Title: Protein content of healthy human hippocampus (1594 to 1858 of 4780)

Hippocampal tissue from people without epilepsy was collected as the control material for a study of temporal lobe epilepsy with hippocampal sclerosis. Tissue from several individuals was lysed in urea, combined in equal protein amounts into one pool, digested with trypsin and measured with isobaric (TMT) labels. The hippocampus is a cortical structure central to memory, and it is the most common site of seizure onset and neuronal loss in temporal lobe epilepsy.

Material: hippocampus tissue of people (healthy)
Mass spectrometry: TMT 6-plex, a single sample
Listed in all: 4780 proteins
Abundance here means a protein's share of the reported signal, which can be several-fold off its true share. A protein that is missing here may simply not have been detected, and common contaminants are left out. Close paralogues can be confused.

Rank	Gene	Description	Abundance (%)
1594	PPIL3	Peptidyl-prolyl cis-trans isomerase-like 3	0.012
1595	DAAM2	Disheveled-associated activator of morphogenesis 2	0.012
1596	MARCKSL1	MARCKS-related protein	0.012
1597	SAR1B	Small COPII coat GTPase SAR1B	0.012
1598	TXNDC5	Thioredoxin domain-containing protein 5	0.012
1599	LMNB1	Lamin-B1	0.012
1600	NDUFB7	NADH dehydrogenase [ubiquinone] 1 beta subcomplex subunit 7	0.012
1601	AGPAT3	1-acyl-sn-glycerol-3-phosphate acyltransferase gamma	0.012
1602	SCFD1	Sec1 family domain-containing protein 1	0.012
1603	ACAD9	Complex I assembly factor ACAD9, mitochondrial	0.012
1604	LCMT1	Leucine carboxyl methyltransferase 1	0.012
1605	SLIRP	SRA stem-loop-interacting RNA-binding protein, mitochondrial	0.012
1606	PSME1	Proteasome activator complex subunit 1	0.012
1607	NAA15	N-alpha-acetyltransferase 15, NatA auxiliary subunit	0.012
1608	ACTR3B	Actin-related protein 3B	0.012
1609	RAB4B	Ras-related protein Rab-4B	0.012
1610	PMPCA	Mitochondrial-processing peptidase subunit alpha	0.012
1611	SLC32A1	Vesicular inhibitory amino acid transporter	0.012
1612	MFN2	Mitofusin-2	0.012
1613	TPRG1L	Tumor protein p63-regulated gene 1-like protein	0.012
1614	LINGO1	Leucine-rich repeat and immunoglobulin-like domain-containing nogo receptor-interacting protein 1	0.012
1615	CAMSAP2	Calmodulin-regulated spectrin-associated protein 2	0.012
1616	ACBD7	Acyl-CoA-binding domain-containing protein 7	0.012
1617	TKFC	Triokinase/FMN cyclase	0.012
1618	GCDH	Glutaryl-CoA dehydrogenase, mitochondrial	0.012
1619	HMGCS1	Hydroxymethylglutaryl-CoA synthase, cytoplasmic	0.012
1620	GRIN2B	Glutamate receptor ionotropic, NMDA 2B	0.012
1621	SERPINE2	Glia-derived nexin	0.012
1622	EIF3I	Eukaryotic translation initiation factor 3 subunit I	0.012
1623	ASNS	Asparagine synthetase [glutamine-hydrolyzing]	0.012
1624	DPP3	Dipeptidyl peptidase 3	0.012
1625	RBP1	Retinol-binding protein 1	0.012
1626	BLTP3B	Bridge-like lipid transfer protein family member 3B	0.012
1627	SETSIP	Protein SETSIP	0.012
1628	RPL12	Large ribosomal subunit protein uL11	0.012
1629	H2AC4	Histone H2A type 1-B/E	0.012
1630	MTX2	Metaxin-2	0.012
1631	ARHGEF6	Rho guanine nucleotide exchange factor 6	0.012
1632	CORO7	Coronin-7	0.012
1633	TNKS1BP1	182 kDa tankyrase-1-binding protein	0.012
1634	KCTD16	BTB/POZ domain-containing protein KCTD16	0.012
1635	HMGB1	High mobility group protein B1	0.012
1636	NRN1	Neuritin	0.012
1637	SLC44A1	Choline transporter-like protein 1	0.012
1638	TSG101	Tumor susceptibility gene 101 protein	0.012
1639	AKT3	RAC-gamma serine/threonine-protein kinase	0.012
1640	KHDRBS1	KH domain-containing, RNA-binding, signal transduction-associated protein 1	0.012
1641	MTCH2	Mitochondrial carrier homolog 2	0.011
1642	CALD1	Caldesmon	0.011
1643	PGM2	Phosphopentomutase	0.011
1644	SMPD3	Sphingomyelin phosphodiesterase 3	0.011
1645	ESYT2	Extended synaptotagmin-2	0.011
1646	CIAPIN1	Anamorsin	0.011
1647	LGALSL	Galectin-related protein	0.011
1648	PTRHD1	Putative peptidyl-tRNA hydrolase PTRHD1	0.011
1649	UCHL5	Ubiquitin carboxyl-terminal hydrolase isozyme L5	0.011
1650	LARS2	Leucine--tRNA ligase, mitochondrial	0.011
1651	SLC25A25	Mitochondrial adenyl nucleotide antiporter SLC25A25	0.011
1652	AP2S1	AP-2 complex subunit sigma	0.011
1653	MECR	Enoyl-[acyl-carrier-protein] reductase, mitochondrial	0.011
1654	SF3B3	Splicing factor 3B subunit 3	0.011
1655	RHOT1	Mitochondrial Rho GTPase 1	0.011
1656	AJM1	Apical junction component 1 homolog	0.011
1657	RPS18	Small ribosomal subunit protein uS13	0.011
1658	OCIAD1	OCIA domain-containing protein 1	0.011
1659	GABRA3	Gamma-aminobutyric acid receptor subunit alpha-3	0.011
1660	DDT	D-dopachrome decarboxylase	0.011
1661	DHX30	ATP-dependent RNA helicase DHX30	0.011
1662	KGD4	Alpha-ketoglutarate dehydrogenase component 4	0.011
1663	SNRPD2	Small nuclear ribonucleoprotein Sm D2	0.011
1664	GABBR1	Gamma-aminobutyric acid type B receptor subunit 1	0.011
1665	OSBPL1A	Oxysterol-binding protein-related protein 1	0.011
1666	ARL6IP5	PRA1 family protein 3	0.011
1667	ORM1	Alpha-1-acid glycoprotein 1	0.011
1668	GNG12	Guanine nucleotide-binding protein G(I)/G(S)/G(O) subunit gamma-12	0.011
1669	SUB1	Activated RNA polymerase II transcriptional coactivator p15	0.011
1670	HDHD2	Haloacid dehalogenase-like hydrolase domain-containing protein 2	0.011
1671	C1orf198	Uncharacterized protein C1orf198	0.011
1672	PSMD14	26S proteasome non-ATPase regulatory subunit 14	0.011
1673	BRAF	Serine/threonine-protein kinase B-raf	0.011
1674	SHANK1	SH3 and multiple ankyrin repeat domains protein 1	0.011
1675	AK2	Adenylate kinase 2, mitochondrial	0.011
1676	LNPK	Endoplasmic reticulum junction formation protein lunapark	0.011
1677	PNPO	Pyridoxine-5'-phosphate oxidase	0.011
1678	BDH2	Dehydrogenase/reductase SDR family member 6	0.011
1679	EXOC8	Exocyst complex component 8	0.011
1680	AIP	AH receptor-interacting protein	0.011
1681	EIPR1	EARP and GARP complex-interacting protein 1	0.011
1682	ARPC5	Actin-related protein 2/3 complex subunit 5	0.011
1683	ACACA	Acetyl-CoA carboxylase 1	0.011
1684	BCAT1	Branched-chain-amino-acid aminotransferase, cytosolic	0.011
1685	TPD52L2	Tumor protein D54	0.011
1686	DLGAP4	Disks large-associated protein 4	0.011
1687	KATNAL1	Katanin p60 ATPase-containing subunit A-like 1	0.011
1688	ASMTL	Probable bifunctional dTTP/UTP pyrophosphatase/methyltransferase protein	0.011
1689	GAPVD1	GTPase-activating protein and VPS9 domain-containing protein 1	0.011
1690	USP15	Ubiquitin carboxyl-terminal hydrolase 15	0.011
1691	PKP4	Plakophilin-4	0.011
1692	GATM	Glycine amidinotransferase, mitochondrial	0.011
1693	PPP2R5E	Serine/threonine-protein phosphatase 2A 56 kDa regulatory subunit epsilon isoform	0.011
1694	PDAP1	28 kDa heat- and acid-stable phosphoprotein	0.011
1695	RHOG	Rho-related GTP-binding protein RhoG	0.011
1696	ADSS2	Adenylosuccinate synthetase isozyme 2	0.011
1697	PFDN1	Prefoldin subunit 1	0.011
1698	LRRC57	Leucine-rich repeat-containing protein 57	0.011
1699	ATXN2L	Ataxin-2-like protein	0.011
1700	LYPLAL1	Lysophospholipase-like protein 1	0.011
1701	L2HGDH	L-2-hydroxyglutarate dehydrogenase, mitochondrial	0.011
1702	CAVIN1	Caveolae-associated protein 1	0.011
1703	SLC44A2	Choline transporter-like protein 2	0.011
1704	NIF3L1	NIF3-like protein 1	0.011
1705	OPALIN	Opalin	0.011
1706	SUMO3	Small ubiquitin-related modifier 3	0.011
1707	EPDR1	Mammalian ependymin-related protein 1	0.011
1708	WNK2	Serine/threonine-protein kinase WNK2	0.011
1709	HP1BP3	Heterochromatin protein 1-binding protein 3	0.011
1710	FBXL16	F-box/LRR-repeat protein 16	0.011
1711	NDUFAF2	NADH dehydrogenase [ubiquinone] 1 alpha subcomplex assembly factor 2	0.011
1712	EIF4E	Eukaryotic translation initiation factor 4E	0.011
1713	RPS10	Small ribosomal subunit protein eS10	0.011
1714	RAB11FIP5	Rab11 family-interacting protein 5	0.011
1715	HINT2	Adenosine 5'-monophosphoramidase HINT2	0.011
1716	APEX1	DNA repair nuclease/redox regulator APEX1	0.011
1717	IMPDH2	Inosine-5'-monophosphate dehydrogenase 2	0.011
1718	RPS25	Small ribosomal subunit protein eS25	0.011
1719	SORL1	Sortilin-related receptor	0.011
1720	NDUFA11	NADH dehydrogenase [ubiquinone] 1 alpha subcomplex subunit 11	0.011
1721	CNN1	Calponin-1	0.011
1722	KRAS	GTPase KRas	0.011
1723	WIPF2	WAS/WASL-interacting protein family member 2	0.011
1724	ANKMY2	Ankyrin repeat and MYND domain-containing protein 2	0.011
1725	EXOC5	Exocyst complex component 5	0.011
1726	ACYP1	Acylphosphatase-1	0.01
1727	CYB5R2	NADH-cytochrome b5 reductase 2	0.01
1728	ANP32A	Acidic leucine-rich nuclear phosphoprotein 32 family member A	0.01
1729	SIPA1L1	Signal-induced proliferation-associated 1-like protein 1	0.01
1730	ASPA	Aspartoacylase	0.01
1731	GCSH	Glycine cleavage system H protein, mitochondrial	0.01
1732	COPB2	Coatomer subunit beta'	0.01
1733	MAP7D2	MAP7 domain-containing protein 2	0.01
1734	SERPINB1	Leukocyte elastase inhibitor	0.01
1735	TMPO	Lamina-associated polypeptide 2, isoforms beta/gamma	0.01
1736	H3C1	Histone H3.1	0.01
1737	PDK3	[Pyruvate dehydrogenase (acetyl-transferring)] kinase isozyme 3, mitochondrial	0.01
1738	PRR36	Proline-rich protein 36	0.01
1739	SCYL1	N-terminal kinase-like protein	0.01
1740	DIRAS2	GTP-binding protein Di-Ras2	0.01
1741	RAB3B	Ras-related protein Rab-3B	0.01
1742	NUCB1	Nucleobindin-1	0.01
1743	VPS11	Vacuolar protein sorting-associated protein 11 homolog	0.01
1744	IAH1	Isoamyl acetate-hydrolyzing esterase 1 homolog	0.01
1745	COL4A2	Collagen alpha-2(IV) chain	0.01
1746	SYNGR1	Synaptogyrin-1	0.01
1747	CAB39L	Calcium-binding protein 39-like	0.01
1748	PSMB4	Proteasome subunit beta type-4	0.01
1749	HDGF	Hepatoma-derived growth factor	0.01
1750	WIPI2	WD repeat domain phosphoinositide-interacting protein 2	0.01
1751	CARNS1	Carnosine synthase 1	0.01
1752	LGALS3	Galectin-3	0.01
1753	PLD3	5'-3' exonuclease PLD3	0.01
1754	AGO1	Protein argonaute-1	0.01
1755	MARK2	Serine/threonine-protein kinase MARK2	0.01
1756	TRAPPC3	Trafficking protein particle complex subunit 3	0.01
1757	NEBL	Nebulette	0.01
1758	HINT3	Adenosine 5'-monophosphoramidase HINT3	0.01
1759	SRP9	Signal recognition particle 9 kDa protein	0.01
1760	TCEAL5	Transcription elongation factor A protein-like 5	0.01
1761	MAP1LC3B2	Microtubule-associated protein 1 light chain 3 beta 2	0.01
1762	HRAS	GTPase HRas	0.01
1763	GLIPR2	Golgi-associated plant pathogenesis-related protein 1	0.0099
1764	UBA2	SUMO-activating enzyme subunit 2	0.0099
1765	EIF3CL	Eukaryotic translation initiation factor 3 subunit C-like protein	0.0099
1766	MTMR2	Phosphatidylinositol-3,5-bisphosphate 3-phosphatase MTMR2	0.0099
1767	FXN	Frataxin, mitochondrial	0.0099
1768	MAP7	Ensconsin	0.0099
1769	DNPEP	Aspartyl aminopeptidase	0.0099
1770	RAB23	Ras-related protein Rab-23	0.0099
1771	RAB21	Ras-related protein Rab-21	0.0099
1772	ITPR1	Inositol 1,4,5-trisphosphate-gated calcium channel ITPR1	0.0099
1773	SYNGR3	Synaptogyrin-3	0.0099
1774	DNAJC11	DnaJ homolog subfamily C member 11	0.0099
1775	PCDH9	Protocadherin-9	0.0099
1776	BZW1	eIF5-mimic protein 2	0.0099
1777	SRP68	Signal recognition particle subunit SRP68	0.0099
1778	SNX27	Sorting nexin-27	0.0098
1779	PRKCD	Protein kinase C delta type	0.0098
1780	BLMH	Bleomycin hydrolase	0.0098
1781	QNG1	Queuosine 5'-phosphate N-glycosylase/hydrolase	0.0098
1782	APOO	MICOS complex subunit MIC26	0.0098
1783	SDCBP	Syntenin-1	0.0098
1784	CHORDC1	Cysteine and histidine-rich domain-containing protein 1	0.0098
1785	PTGR2	Prostaglandin reductase 2	0.0098
1786	SMAP2	Stromal membrane-associated protein 2	0.0097
1787	ATP6AP1	V-type proton ATPase subunit S1	0.0097
1788	BCKDHA	2-oxoisovalerate dehydrogenase subunit alpha, mitochondrial	0.0097
1789	ITPKA	Inositol-trisphosphate 3-kinase A	0.0097
1790	ARL6IP1	ADP-ribosylation factor-like protein 6-interacting protein 1	0.0097
1791	ATP1B3	Sodium/potassium-transporting ATPase subunit beta-3	0.0097
1792	FAM171A1	Protein FAM171A1	0.0097
1793	UQCC2	Ubiquinol-cytochrome c reductase complex assembly factor 2	0.0097
1794	MCTS1	Malignant T-cell-amplified sequence 1	0.0097
1795	ERP44	Endoplasmic reticulum resident protein 44	0.0097
1796	PEX19	Peroxisomal biogenesis factor 19	0.0096
1797	KPNA4	Importin subunit alpha-3	0.0096
1798	PPP1R14A	Protein phosphatase 1 regulatory subunit 14A	0.0096
1799	NEO1	Neogenin	0.0096
1800	C2CD2L	Phospholipid transfer protein C2CD2L	0.0096
1801	GDAP1L1	Ganglioside-induced differentiation-associated protein 1-like 1	0.0096
1802	PDLIM5	PDZ and LIM domain protein 5	0.0096
1803	MTCH1	Mitochondrial carrier homolog 1	0.0096
1804	DNAJC13	DnaJ homolog subfamily C member 13	0.0096
1805	FKBP2	Peptidyl-prolyl cis-trans isomerase FKBP2	0.0096
1806	ILK	Scaffold protein ILK	0.0096
1807	CALCOCO1	Calcium-binding and coiled-coil domain-containing protein 1	0.0095
1808	IGSF21	Immunoglobulin superfamily member 21	0.0095
1809	CSNK1E	Casein kinase I isoform epsilon	0.0095
1810	ACSL1	Long-chain-fatty-acid--CoA ligase 1	0.0095
1811	COPB1	Coatomer subunit beta	0.0095
1812	PLEKHB1	Pleckstrin homology domain-containing family B member 1	0.0095
1813	RPL7	Large ribosomal subunit protein uL30	0.0095
1814	PRELP	Prolargin	0.0095
1815	STRN4	Striatin-4	0.0095
1816	ASTN1	Astrotactin-1	0.0094
1817	KATNB1	Katanin p80 WD40 repeat-containing subunit B1	0.0094
1818	PPID	Peptidyl-prolyl cis-trans isomerase D	0.0094
1819	RPS17	Small ribosomal subunit protein eS17	0.0094
1820	TIMM10	Mitochondrial import inner membrane translocase subunit Tim10	0.0094
1821	FBXO41	F-box only protein 41	0.0094
1822	GPR158	Metabotropic glycine receptor	0.0094
1823	LMO7	LIM domain only protein 7	0.0094
1824	CLIC1	Chloride intracellular channel protein 1	0.0094
1825	ARF4	ADP-ribosylation factor 4	0.0093
1826	NACA	Nascent polypeptide-associated complex subunit alpha, muscle-specific form	0.0093
1827	MAT2B	Methionine adenosyltransferase 2 subunit beta	0.0093
1828	CIRBP	Cold-inducible RNA-binding protein	0.0093
1829	ICA1	Islet cell autoantigen 1	0.0093
1830	WDFY3	WD repeat and FYVE domain-containing protein 3	0.0093
1831	TPP1	Tripeptidyl-peptidase 1	0.0093
1832	TBC1D10B	TBC1 domain family member 10B	0.0093
1833	DENR	Density-regulated protein	0.0093
1834	SDR39U1	Epimerase family protein SDR39U1	0.0093
1835	MANF	Mesencephalic astrocyte-derived neurotrophic factor	0.0093
1836	HNRNPH2	Heterogeneous nuclear ribonucleoprotein H2	0.0093
1837	NENF	Neudesin	0.0092
1838	CCDC91	Coiled-coil domain-containing protein 91	0.0092
1839	SCARB2	Lysosome membrane protein 2	0.0092
1840	ACTL6B	Actin-like protein 6B	0.0092
1841	PAFAH1B2	Platelet-activating factor acetylhydrolase IB subunit alpha2	0.0092
1842	TRAPPC9	Trafficking protein particle complex subunit 9	0.0092
1843	SPR	Sepiapterin reductase	0.0092
1844	ERH	Enhancer of rudimentary homolog	0.0091
1845	TMEM126A	Transmembrane protein 126A	0.0091
1846	EWSR1	RNA-binding protein EWS	0.0091
1847	SNAP29	Synaptosomal-associated protein 29	0.0091
1848	DKK3	Dickkopf-related protein 3	0.0091
1849	COA6	Cytochrome c oxidase assembly factor 6 homolog	0.0091
1850	CPLX1	Complexin-1	0.0091
1851	RABL6	Rab-like protein 6	0.0091
1852	NPLOC4	Nuclear protein localization protein 4 homolog	0.0091
1853	AP3S1	AP-3 complex subunit sigma-1	0.0091
1854	PRXL2B	Prostamide/prostaglandin F synthase	0.0091
1855	VPS13A	Intermembrane lipid transfer protein VPS13A	0.0091
1856	ARFGEF3	Brefeldin A-inhibited guanine nucleotide-exchange protein 3	0.009
1857	SPECC1	Cytospin-B	0.009
1858	GLRX3	Glutaredoxin-3	0.009